**Whole-cell proteome of DMSO-treated human BeWo b30 placental cells (rows 1–260 of 3384)**

The BeWo b30 subclone of a human choriocarcinoma line serves as a stand-in for placental trophoblast in toxicity testing. Here the cells received only the DMSO vehicle (0.06%) for 48 h, as the untreated reference for an experiment with a valerian root extract.

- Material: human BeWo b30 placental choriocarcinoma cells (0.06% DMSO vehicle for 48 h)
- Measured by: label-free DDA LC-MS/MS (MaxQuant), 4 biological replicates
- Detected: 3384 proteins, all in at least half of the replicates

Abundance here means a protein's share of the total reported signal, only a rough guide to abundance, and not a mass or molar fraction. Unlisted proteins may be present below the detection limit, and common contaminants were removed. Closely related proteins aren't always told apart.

| gene | abundance (%) |
| --- | --- |
| ACTG1 | 5.6 |
| AHNAK | 2.7 |
| TPI1 | 1.4 |
| HSPA5 | 1.3 |
| TUBA1B | 1.3 |
| NPM1 | 1.3 |
| PDIA3 | 1.2 |
| TUBB | 1.1 |
| FLNB | 1.1 |
| H2BC21 | 1.1 |
| TUBB4B | 1 |
| NCL | 1 |
| TPM1 | 0.91 |
| PRDX1 | 0.9 |
| PEBP1 | 0.81 |
| HSPA8 | 0.75 |
| YWHAE | 0.73 |
| HSP90B1 | 0.69 |
| HSPD1 | 0.68 |
| CALR | 0.68 |
| S100A11 | 0.67 |
| HNRNPA2B1 | 0.67 |
| HSPE1 | 0.67 |
| ENO1 | 0.67 |
| HSPA9 | 0.64 |
| KRT19 | 0.63 |
| HNRNPA1 | 0.62 |
| HNRNPK | 0.6 |
| FLNA | 0.6 |
| CFL1 | 0.58 |
| MYL6 | 0.57 |
| H1-4 | 0.55 |
| H2AX | 0.53 |
| P4HB | 0.51 |
| CANX | 0.5 |
| ATP5F1B | 0.5 |
| PPIA | 0.49 |
| KRT18 | 0.48 |
| CALU | 0.48 |
| ALDOA | 0.45 |
| PRDX6 | 0.45 |
| HNRNPD | 0.42 |
| SET | 0.41 |
| LCP1 | 0.4 |
| HSP90AA1 | 0.39 |
| TPM4 | 0.38 |
| PDIA6 | 0.38 |
| HNRNPA3 | 0.37 |
| KRT7 | 0.36 |
| GAPDH | 0.36 |
| NME2 | 0.35 |
| CALM3 | 0.34 |
| SRSF3 | 0.32 |
| SPTAN1 | 0.32 |
| ANXA5 | 0.31 |
| STIP1 | 0.31 |
| LMNB1 | 0.31 |
| MYL12A | 0.3 |
| SLC3A2 | 0.3 |
| YWHAZ | 0.3 |
| PTMA | 0.3 |
| MDH2 | 0.3 |
| NASP | 0.3 |
| MYH9 | 0.28 |
| C1QBP | 0.28 |
| ACTN4 | 0.27 |
| HINT1 | 0.27 |
| EEF1B2 | 0.27 |
| CCT2 | 0.27 |
| RPLP2 | 0.27 |
| SRSF1 | 0.26 |
| TMSB10 | 0.26 |
| H1-5 | 0.26 |
| HSP90AB1 | 0.26 |
| PFN1 | 0.25 |
| PRKCSH | 0.25 |
| HNRNPA0 | 0.24 |
| FUS | 0.24 |
| RCN1 | 0.23 |
| HNRNPH1 | 0.23 |
| HNRNPAB | 0.23 |
| LAMC1 | 0.22 |
| PDIA4 | 0.22 |
| EIF5A | 0.22 |
| TXN | 0.22 |
| LDHB | 0.22 |
| LIMA1 | 0.22 |
| PGK1 | 0.21 |
| HNRNPM | 0.21 |
| TPR | 0.21 |
| MKI67 | 0.21 |
| SFPQ | 0.21 |
| EEF1A1 | 0.21 |
| CALD1 | 0.21 |
| PCNA | 0.2 |
| KHSRP | 0.2 |
| SF3B2 | 0.2 |
| HDGF | 0.2 |
| LAMB1 | 0.2 |
| RRBP1 | 0.2 |
| SERBP1 | 0.19 |
| KHDRBS1 | 0.19 |
| TRIM28 | 0.19 |
| TAGLN2 | 0.19 |
| HMGB1 | 0.19 |
| LRRC59 | 0.19 |
| TXNDC5 | 0.19 |
| G3BP1 | 0.19 |
| HNRNPDL | 0.18 |
| LASP1 | 0.18 |
| ISYNA1 | 0.18 |
| CBX3 | 0.17 |
| HSPA1B | 0.17 |
| NUCB1 | 0.17 |
| NAP1L1 | 0.17 |
| UBE2N | 0.17 |
| VCL | 0.17 |
| PGAM1 | 0.17 |
| STMN1 | 0.16 |
| GSTP1 | 0.16 |
| RCN2 | 0.16 |
| ACTN1 | 0.16 |
| YBX1 | 0.16 |
| FUBP1 | 0.16 |
| ATP1B3 | 0.16 |
| BASP1 | 0.16 |
| PPA1 | 0.15 |
| FH | 0.15 |
| KTN1 | 0.15 |
| NME1 | 0.15 |
| ATP5PD | 0.15 |
| RPS28 | 0.15 |
| CTNNA1 | 0.15 |
| CAST | 0.15 |
| H2BC4 | 0.15 |
| HMGB2 | 0.15 |
| ERP29 | 0.14 |
| RPSA | 0.14 |
| DBI | 0.14 |
| ST13 | 0.14 |
| SSB | 0.14 |
| IQGAP1 | 0.14 |
| PHB1 | 0.13 |
| LMNA | 0.13 |
| VCP | 0.13 |
| CCT5 | 0.13 |
| SYNCRIP | 0.13 |
| HYOU1 | 0.13 |
| SRSF7 | 0.13 |
| SOD1 | 0.13 |
| HNRNPF | 0.12 |
| EZR | 0.12 |
| CRIP1 | 0.12 |
| TPT1 | 0.12 |
| LMAN2 | 0.12 |
| MAP4 | 0.12 |
| RPS25 | 0.12 |
| PARK7 | 0.11 |
| RPL17 | 0.11 |
| TMPO | 0.11 |
| HSPA6 | 0.11 |
| PRDX2 | 0.11 |
| ANXA2 | 0.11 |
| RBBP7 | 0.11 |
| DSP | 0.11 |
| SRSF2 | 0.11 |
| CD2AP | 0.11 |
| RPS12 | 0.11 |
| DDX5 | 0.11 |
| SAFB | 0.11 |
| SRSF9 | 0.1 |
| PLS3 | 0.1 |
| BSG | 0.1 |
| KPNB1 | 0.1 |
| RPS19 | 0.1 |
| TBCA | 0.1 |
| EIF4B | 0.1 |
| ERP44 | 0.1 |
| ALYREF | 0.1 |
| CNDP2 | 0.1 |
| RPS20 | 0.1 |
| GLO1 | 0.1 |
| SKP1 | 0.099 |
| PSMC6 | 0.099 |
| CTTN | 0.098 |
| HNRNPC | 0.098 |
| DSG2 | 0.098 |
| RBM8A | 0.098 |
| HNRNPU | 0.098 |
| ERH | 0.097 |
| CARHSP1 | 0.097 |
| RAD23B | 0.096 |
| CCT3 | 0.096 |
| EIF4H | 0.094 |
| DCTN2 | 0.094 |
| SFN | 0.094 |
| CGN | 0.093 |
| MATR3 | 0.093 |
| PPP2R1A | 0.093 |
| CAPRIN1 | 0.093 |
| COX5B | 0.092 |
| SRP14 | 0.092 |
| PDLIM1 | 0.092 |
| TUBB2B | 0.091 |
| EEA1 | 0.091 |
| PCMT1 | 0.091 |
| THRAP3 | 0.089 |
| EEF1D | 0.089 |
| PSMA5 | 0.088 |
| RPS27A | 0.087 |
| SRRM2 | 0.087 |
| CYB5B | 0.087 |
| PSMC3 | 0.087 |
| EEF2 | 0.086 |
| LDHA | 0.086 |
| LRPAP1 | 0.086 |
| TCOF1 | 0.085 |
| DNAJA1 | 0.085 |
| PCBP1 | 0.084 |
| TACC2 | 0.084 |
| ANP32A | 0.083 |
| PSMC1 | 0.083 |
| ANP32E | 0.082 |
| TUFM | 0.081 |
| ITGA6 | 0.081 |
| FSCN1 | 0.081 |
| PRDX5 | 0.081 |
| KPNA2 | 0.08 |
| ILF3 | 0.08 |
| EIF4G1 | 0.08 |
| DEK | 0.079 |
| SUB1 | 0.079 |
| ATP5PF | 0.079 |
| LRRFIP1 | 0.079 |
| RPLP0 | 0.078 |
| DDX17 | 0.078 |
| MDC1 | 0.078 |
| HNRNPL | 0.077 |
| TLN1 | 0.077 |
| IMPDH2 | 0.077 |
| U2AF2 | 0.076 |
| HSPA2 | 0.076 |
| DUT | 0.076 |
| PRRC2C | 0.076 |
| YWHAG | 0.075 |
| SARNP | 0.075 |
| EIF1 | 0.075 |
| UBAP2L | 0.075 |
| PDCD5 | 0.075 |
| FKBP1A | 0.074 |
| UBE2L3 | 0.074 |
| FKBP3 | 0.073 |
| CKAP4 | 0.073 |
| IGF2BP1 | 0.072 |
| SRSF4 | 0.072 |
| RUVBL1 | 0.072 |
| HSPA4 | 0.072 |
| ITGB4 | 0.071 |
| RBBP4 | 0.07 |
| TFRC | 0.07 |

Beside cytoplasmic actin and AHNAK, the most abundant proteins include secretory-pathway chaperones (BiP, PDIA3, calreticulin, calnexin) and the mitochondrial chaperonins HSP60 and HSP10. Keratin 7, a marker commonly used to identify trophoblast, is present together with keratins 18 and 19.